**TMED9 (Transmembrane emp24 domain-containing protein 9) in Homo sapiens (entries 1 to 285 of 1143)**

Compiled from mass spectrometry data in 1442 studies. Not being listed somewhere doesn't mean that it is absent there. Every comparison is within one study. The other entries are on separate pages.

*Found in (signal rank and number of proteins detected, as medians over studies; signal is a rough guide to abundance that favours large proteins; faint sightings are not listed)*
* PEO1 cells — #60 of 6300 (1 study)
* induced hepatocytes — #130 of 5900 (1 study)
* patient-derived tumoroids — #150 of 6600 (1 study)
* OV231 cells — #160 of 7200 (1 study)
* limbal epithelial stem cells — #130 of 4100 (1 study)
* transplanted colon organoids — #180 of 4700 (1 study)
* hESC-derived organoids — #230 of 7200 (1 study)
* exocrine pancreas — #220 of 5800 (2 studies, 190 to 250)
* temporal artery — #190 of 4200 (1 study)
* colon goblet cells — #240 of 6800 (1 study)
* MKN45 cells — #150 of 2400 (1 study)
* hTERT-BJ-5ta fibroblasts — #150 of 2300 (1 study)
* KM12C cells — #250 of 6800 (1 study)
* bile duct — #220 of 4600 (1 study)
* EGI-1 cells — #240 of 5800 (1 study)
* gingival epithelial cells — #110 of 1100 (1 study)
* occipital artery — #210 of 4200 (1 study)
* cultured adipocytes — #260 of 6000 (1 study)
* NUGC-4 cells — #170 of 2300 (1 study)
* IMR-90 cells — #300 of 7500 (1 study)
* 3D bone model — #200 of 3300 (1 study)
* N/TERT-1 keratinocytes — #300 of 6900 (1 study)
* placenta barrier model — #310 of 7000 (1 study)
* KM12SM cells — #320 of 6700 (1 study)
* stem cell-derived islets — #290 of 4700 (1 study)
* CuFi-5 cells — #260 of 3700 (1 study)
* iPSC-derived astrocytes — #360 of 6800 (4 studies, 220 to 1100)
* SW1463 cells — #410 of 8600 (1 study)
* pluripotent stem cells — #340 of 5600 (1 study)
* pelvis bone marrow — #350 of 5500 (1 study)
* HFF-1 cells — #320 of 4700 (4 studies, 220 to 680)
* blood outgrowth endothelial cells — #440 of 8300 (1 study)
* Calu-3 cells — #410 of 7400 (2 studies, 340 to 480)
* iPSC-derived endothelial cells — #400 of 6700 (1 study)
* endometrial organoids — #160 of 1100 (1 study)
* vertebra bone marrow — #360 of 5400 (1 study)
* articular chondrocytes — #320 of 4000 (2 studies, 220 to 420)
* HMy2.C1R cells — #470 of 7700 (1 study)
* iPSC-derived cardioids — #360 of 4600 (1 study)
* SU.86.86 cells — #470 of 7900 (1 study)
* cholangiocytes — #470 of 7500 (1 study)
* MV4-11 cells — #440 of 6300 (6 studies, 270 to 1200)
* valve interstitial cells — #480 of 7600 (1 study)
* cardiac endothelial cells — #510 of 8400 (1 study)
* Huh-7 Lunet cells — #290 of 2700 (1 study)
* intestinal organoid monolayers (Homo sapiens with microbial community) — #460 of 6300 (1 study)
* differentiated neural progenitor cells — #440 of 5900 (1 study)
* head and neck squamous cell carcinoma tumor — #550 of 9200 (1 study)
* EBC-1 cells — #410 of 5000 (2 studies, 260 to 560)
* SCC-25 cells — #330 of 3300 (1 study)
* pancreatic tumor epithelium — #330 of 3200 (1 study)
* prostate cancer cells — #390 of 4500 (4 studies, 180 to 740)
* microglia — #500 of 7200 (1 study)
* MFM223 and MDA-MB-231 cells — #490 of 6900 (1 study)
* liver endothelial cells — #540 of 8400 (1 study)
* T47D cells — #380 of 4300 (8 studies, middle half 320 to 860)
* KGN cells — #380 of 4100 (3 studies, 370 to 750)
* RD cells — #540 of 7700 (2 studies, 290 to 780)
* metastatic pancreatic ductal adenocarcinoma tumor — #510 of 7000 (1 study)
* OMM2.5 cells — #360 of 3400 (1 study)
* HFE145 cells — #300 of 2400 (1 study)
* intrahepatic cholangiocarcinoma cell lines — #320 of 2700 (1 study)
* amniotic fluid cells — #330 of 2700 (1 study)
* LX-2 cells — #540 of 7300 (2 studies, 390 to 680)
* aortic smooth muscle cells — #460 of 5300 (1 study)
* lung endothelial cells — #590 of 8500 (1 study)
* OVCAR-3 cells — #540 of 7300 (3 studies, 150 to 620)
* lung adenocarcinoma cells — #540 of 7100 (2 studies, 460 to 620)
* kidney endothelial cells — #590 of 8500 (1 study)
* BEAS-2B cells — #460 of 5100 (2 studies, 460 to 470)
* pheochromocytoma cells — #390 of 3600 (1 study)
* skull — #420 of 4200 (2 studies, 330 to 510)
* H441 cells — #570 of 7600 (3 studies, 260 to 660)
* intracellular in epithelial cells (Pseudomonas aeruginosa with Homo sapiens) — #420 of 4200 (1 study)
* BeWo b30 cells — #420 of 4000 (1 study)
* vertebra — #500 of 5700 (1 study)
* proximal tubular epithelial cells — #530 of 6400 (1 study)
* dermal fibroblasts — #490 of 5300 (10 studies, middle half 410 to 740)
* OV81.2 cells — #570 of 7200 (1 study)
* brain endothelial cells — #620 of 8500 (1 study)
* Huh7 cells — #570 of 7000 (12 studies, middle half 360 to 980)
* stratum corneum — #400 of 3500 (1 study)
* AC16 cells — #550 of 6500 (2 studies, 320 to 770)
* decidua — #300 of 1900 (1 study)
* NCI-H660 cells — #680 of 9500 (1 study)
* diffuse intrinsic pontine glioma cells — #400 of 3300 (1 study)
* bone marrow mesenchymal stem cells — #440 of 4000 (3 studies, 280 to 1200)
* cardiac microtissue — #400 of 3300 (1 study)
* AGS cells — #510 of 5300 (3 studies, 300 to 1500)
* primary hepatocytes — #500 of 4900 (3 studies, 490 to 590)
* Calu-3 cells (Homo sapiens with Severe acute respiratory syndrome coronavirus 2) — #620 of 7400 (4 studies, 370 to 1900)
* pelvis — #530 of 5400 (1 study)
* hepatocyte spheroids — #410 of 3200 (3 studies, 290 to 1100)
* fibroblasts — #550 of 5700 (6 studies, 320 to 2200)
* CD8+ CAR-T cells — #580 of 6400 (1 study)
* pancreatic cancer cells — #560 of 5900 (2 studies, 340 to 780)
* pericytes (Homo sapiens with Severe acute respiratory syndrome coronavirus 2) — #590 of 6500 (1 study)
* iPSC-derived midbrain dopaminergic neurons — #600 of 6800 (2 studies, 540 to 660)
* HFF-1 cells (Homo sapiens with Monkeypox virus) — #400 of 3000 (1 study)
* pancreas — #370 of 2600 (5 studies, 240 to 1200)
* trophectoderm-like cells — #680 of 8600 (1 study)
* HSMM-C3 cells — #470 of 4100 (1 study)
* thoracic aorta — #610 of 6800 (1 study)
* granulosa cells — #470 of 4000 (4 studies, 130 to 1000)
* HUVEC — #580 of 6000 (7 studies, 410 to 1200)
* Purkinje cells — #440 of 3400 (1 study)
* liver spheroids — #460 of 3700 (2 studies, 440 to 480)
* 143B cells — #520 of 4500 (1 study)
* endothelial colony forming cells — #700 of 8300 (1 study)
* hepatic stellate cells — #620 of 6400 (1 study)
* SW1990 cells — #650 of 7000 (1 study)
* MEG-01 cells — #670 of 7300 (2 studies, 580 to 750)
* cytotrophoblast progenitor cells — #420 of 2900 (1 study)
* tumor-associated macrophages — #530 of 4700 (2 studies, 510 to 550)
* prostate cancer organoids — #660 of 7100 (1 study)
* cardiac fibroblasts — #450 of 3200 (2 studies, 280 to 610)
* blood — #460 of 3400 (1 study)
* Huh7 cells (Homo sapiens with Severe acute respiratory syndrome coronavirus 2) — #610 of 5900 (2 studies, 340 to 870)
* skin organoid epidermis — #670 of 7100 (1 study)
* iPSC-derived cardiomyocyte differentiation culture — #520 of 4400 (1 study)
* DAOY cells — #620 of 5900 (2 studies, 500 to 730)
* adrenal gland — #640 of 6300 (3 studies, 560 to 640)
* HMC3 cells — #720 of 8100 (2 studies, 42 to 1400)
* sperm — #470 of 3300 (8 studies, middle half 410 to 560)
* rectal cancer — #520 of 4000 (1 study)
* BT40 cells — #560 of 4600 (1 study)
* pericytes (Homo sapiens with Human immunodeficiency virus 1 with Severe acute respiratory syndrome coronavirus 2) — #660 of 6500 (1 study)
* lung tumor — #570 of 4700 (5 studies, 280 to 1600)
* keratinocytes — #530 of 4100 (6 studies, 230 to 1500)
* RH36 cells — #540 of 4300 (1 study)
* bone marrow mesenchymal stromal cells — #590 of 4800 (2 studies, 490 to 680)
* myospheres — #420 of 2500 (1 study)
* jejunal enteroids — #700 of 6700 (1 study)
* neural stem cells — #790 of 8400 (2 studies, 650 to 930)
* skin tumor — #690 of 6500 (1 study)
* acute myeloid leukemia cells — #560 of 4300 (1 study)
* 293T cells (Homo sapiens with Severe acute respiratory syndrome coronavirus 2) — #750 of 7600 (1 study)
* KYSE-270 cells — #790 of 8300 (1 study)
* TT cells — #790 of 8100 (1 study)
* induced neurons — #670 of 5900 (5 studies, 420 to 4000)
* HSC-6 cells — #500 of 3200 (1 study)
* Ishikawa cells — #640 of 5400 (2 studies, 590 to 700)
* monocytes (Homo sapiens with Zika virus) — #470 of 2800 (1 study)
* AML cells — #690 of 6000 (3 studies, 490 to 830)
* EA.hy926 cells — #790 of 7900 (2 studies, 380 to 1200)
* colon organoids — #660 of 5400 (2 studies, 290 to 1000)
* ovarian tumor — #770 of 7300 (3 studies, 240 to 1200)
* hepatocyte-like cells — #520 of 3300 (1 study)
* U-87 MG cells — #650 of 5200 (4 studies, 77 to 1100)
* gastric cancer cell lines — #780 of 7500 (1 study)
* iPSC-derived microglia — #630 of 4800 (4 studies, 480 to 2600)
* brain microvascular endothelial cells — #640 of 4900 (5 studies, 310 to 700)
* iPSC-derived skeletal muscle cells — #310 of 1200 (1 study)
* pancreatic islets — #630 of 4700 (3 studies, 410 to 650)
* Huh7 cells (Homo sapiens with Dengue virus) — #390 of 1800 (1 study)
* OECM-1 cells — #750 of 6700 (1 study)
* SaOS-2 cells — #680 of 5400 (2 studies, 390 to 970)
* adipose-derived stem cells — #520 of 3100 (1 study)
* PNT1A cells — #680 of 5300 (1 study)
* HT-1080 cells — #660 of 5000 (5 studies, 570 to 980)
* skin fibroblasts — #600 of 4100 (9 studies, middle half 460 to 1500)
* HFF-1 cells (Homo sapiens with Human betaherpesvirus 5) — #670 of 5100 (1 study)
* brain organoids (Homo sapiens with Oropouche virus) — #680 of 5200 (1 study)
* AMO-1 cells — #690 of 5300 (1 study)
* dentate gyrus — #660 of 4900 (1 study)
* adipose tissue mast cells — #520 of 3000 (1 study)
* myotubes — #480 of 2500 (3 studies, 250 to 1000)
* bone marrow stromal stem cells — #580 of 3700 (1 study)
* 1411H cells — #440 of 2100 (1 study)
* astrocytes (Homo sapiens with Human immunodeficiency virus 1 with Severe acute respiratory syndrome coronavirus 2) — #720 of 5600 (1 study)
* skin mast cells — #520 of 2900 (1 study)
* coronary artery smooth muscle cells — #580 of 3600 (2 studies, 440 to 720)
* gastric tumor tissue — #370 of 1500 (1 study)
* ML-2 cells — #740 of 5800 (1 study)
* NCI-H1650 cells — #570 of 3300 (1 study)
* H4 cells — #700 of 5100 (1 study)
* umbilical vein endothelial cells — #630 of 4100 (6 studies, 520 to 1200)
* MDA-MB-415 cells — #630 of 4000 (1 study)
* LP-1 cells — #890 of 8100 (1 study)
* PSN1 cells — #930 of 8900 (1 study)
* MUTZ-3 cells — #640 of 4200 (1 study)
* COR-L24 cells — #920 of 8500 (1 study)
* HepG2 cells — #770 of 5800 (21 studies, middle half 540 to 1100)
* retinal pigment epithelium — #850 of 7100 (1 study)
* JHOC-5 cells — #840 of 6900 (2 studies, 500 to 1200)
* astrocytes (Homo sapiens with Severe acute respiratory syndrome coronavirus 2) — #760 of 5600 (1 study)
* liver metastasis — #850 of 7000 (1 study)
* A431 cells — #800 of 6200 (4 studies, 360 to 1200)
* CD4+ CAR-T cells — #730 of 5100 (1 study)
* WM239A cells — #860 of 7200 (1 study)
* colon cancer cells — #800 of 6100 (1 study)
* ME-1 cells — #780 of 5800 (1 study)
* MNT-1 cells — #780 of 5800 (2 studies, 760 to 800)
* NCI-H292 cells — #460 of 2000 (1 study)
* hepatic progenitor cells — #600 of 3400 (1 study)
* aortic endothelial cells — #810 of 6100 (2 studies, 610 to 1000)
* ERα-CALUX cells — #710 of 4700 (1 study)
* SK-MEL-28 cells — #860 of 7000 (2 studies, 690 to 1000)
* H1975 cells — #570 of 3000 (1 study)
* Huh7 cells (Homo sapiens with Poliovirus) — #440 of 1800 (1 study)
* MCF7 cells — #670 of 4200 (37 studies, middle half 480 to 1100)
* HepAD38 cells — #690 of 4400 (1 study)
* iPSC-derived cardiac cells — #870 of 6800 (1 study)
* thyroid gland — #660 of 4000 (3 studies, 460 to 720)
* pancreatic duct-like organoids — #760 of 5200 (2 studies, 250 to 1300)
* epidermal keratinocytes — #570 of 2900 (3 studies, 340 to 890)
* colorectal adenoma — #760 of 5200 (2 studies, 500 to 1000)
* medulloblastoma tumor — #960 of 8300 (1 study)
* HPNE cells — #750 of 4900 (1 study)
* LGG275 astrocytoma cells — #780 of 5300 (1 study)
* H460 cells — #740 of 4800 (2 studies, 440 to 1000)
* Huh7 cells (Homo sapiens with Zika virus) — #460 of 1800 (1 study)
* ARPE-19 cells — #870 of 6600 (2 studies, 810 to 930)
* maternal-fetal contact region — #370 of 1200 (1 study)
* buccal epithelial cells — #230 of 440 (1 study)
* SCC61 cells — #620 of 3300 (1 study)
* NCI-H23 cells — #800 of 5400 (2 studies, 480 to 1100)
* pericytes — #880 of 6500 (1 study)
* platelets — #630 of 3300 (6 studies, 560 to 1500)
* RPMI-8226 cells — #760 of 4900 (3 studies, 690 to 1100)
* bone marrow mesenchymal progenitor cells — #650 of 3500 (1 study)
* THP-1 cells — #760 of 4800 (16 studies, middle half 620 to 1100)
* PC-3 and PC-3M cells — #570 of 2600 (1 study)
* T-REx-293 cells — #930 of 7100 (2 studies, 790 to 1100)
* OVSAHO cells — #780 of 5000 (1 study)
* AML blasts — #840 of 5800 (2 studies, 590 to 1100)
* HBEC3-KT cells — #750 of 4600 (1 study)
* SK-MEL-2 cells — #900 of 6600 (1 study)
* 293T cells — #810 of 5400 (2 studies, 770 to 850)
* iPSC-derived cardiomyocytes — #860 of 6000 (7 studies, 440 to 1000)
* BT-20 cells — #860 of 6000 (2 studies, 520 to 1200)
* bone marrow stromal cells — #600 of 2800 (2 studies, 340 to 850)
* HCC38 cells — #350 of 960 (1 study)
* pancreatic tumor stroma — #490 of 1900 (1 study)
* iPSC-derived podocytes — #660 of 3400 (1 study)
* meninges — #630 of 3100 (1 study)
* skull bone marrow — #750 of 4300 (1 study)
* A549 cells (Homo sapiens with Influenza A virus) — #950 of 7100 (4 studies, 700 to 1300)
* A549 cells — #900 of 6200 (30 studies, middle half 600 to 1300)
* mobilized peripheral blood CD34+ cells — #1000 of 8300 (1 study)
* esophageal epithelium — #570 of 2500 (1 study)
* urinary bladder — #630 of 3100 (2 studies, 330 to 930)
* leukemic stem/progenitor cells — #1000 of 7800 (1 study)
* monocyte-derived macrophages — #710 of 3900 (10 studies, middle half 290 to 860)
* endometrial stromal cells — #410 of 1300 (1 study)
* anterior lens capsule — #850 of 5500 (1 study)
* teratoma — #680 of 3400 (1 study)
* low-density neutrophils — #660 of 3200 (1 study)
* C3A cells — #690 of 3400 (1 study)
* hTERT RPE-1 cells — #990 of 7100 (3 studies, 900 to 1200)
* induced pluripotent stem cells — #1000 of 7200 (19 studies, middle half 770 to 1400)
* JSQ-3 cells — #670 of 3300 (1 study)
* bone marrow — #730 of 3800 (2 studies, 710 to 740)
* HBLAK cells — #580 of 2400 (1 study)
* breast tumor — #670 of 3200 (9 studies, middle half 510 to 870)
* ileal surface epithelium — #380 of 1100 (1 study)
* jejunal enterocytes — #930 of 6200 (1 study)
* bone marrow plasma cells — #840 of 4900 (2 studies, 250 to 1400)
* cerebral organoids — #850 of 5100 (8 studies, middle half 570 to 1000)
* SW480 cells — #980 of 6700 (8 studies, middle half 500 to 1500)
* PC-3 cells — #910 of 5800 (10 studies, middle half 820 to 980)
* liver — #820 of 4700 (21 studies, middle half 700 to 1000)
* monocyte-derived mature dendritic cells — #750 of 3900 (1 study)
* placental villi (Homo sapiens with Zika virus) — #690 of 3200 (1 study)
* intermediate monocytes — #780 of 4100 (1 study)
* mature monocyte-derived dendritic cells (Homo sapiens with human herpesvirus 2) — #750 of 3800 (1 study)
* osteoblasts — #1000 of 7100 (1 study)
* HUVEC-CS cells — #940 of 5900 (1 study)
* lung alveoli — #500 of 1700 (1 study)
* mesenchymal stem cells — #850 of 4800 (4 studies, 110 to 2300)
* HT-29 cells — #1000 of 7100 (6 studies, 520 to 2500)
* MOLM-13 cells — #860 of 4800 (4 studies, 520 to 1200)
* mature scar — #460 of 1400 (1 study)
* A1847 cells — #820 of 4400 (1 study)
* HAP1 cells — #1100 of 7100 (11 studies, middle half 820 to 1500)
* KMS-34 cells — #860 of 4700 (1 study)
* Flp-In 293 cells — #1100 of 7700 (1 study)
* H1299 cells — #1100 of 7300 (3 studies, 450 to 1500)
* colon mucosa — #820 of 4200 (3 studies, 760 to 1300)
* ileum — #750 of 3500 (1 study)
* pancreatic ductal adenocarcinoma cells — #480 of 1400 (1 study)
* monocyte-derived mature dendritic cells (Homo sapiens with Human alphaherpesvirus 2) — #790 of 3900 (1 study)
* SNU-387 cells — #1000 of 6300 (2 studies, 950 to 1100)
* DKFZ-BT66 cells — #970 of 5700 (1 study)
* Merkel cell carcinoma xenograft tumor (Homo sapiens with Mus musculus) — #1300 of 11000 (1 study)